tfa1 (Transcription initiation factor IIE subunit alpha) in Schizosaccharomyces pombe [Q9P3W1]

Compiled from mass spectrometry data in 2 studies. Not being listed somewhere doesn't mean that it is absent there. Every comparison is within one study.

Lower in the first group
  Schizosaccharomyces pombe whole-cell lysates | phosphate-free medium for 12 h vs before starvation | 1.5×
  Schizosaccharomyces pombe whole-cell lysates | phosphate-free medium for 24 h vs before starvation | 1.8×
  culture medium of Schizosaccharomyces pombe cells grown in defined synthetic medium for 12 h | phosphate starvation for 12 h vs phosphate-replete medium | 3.4× (n=3)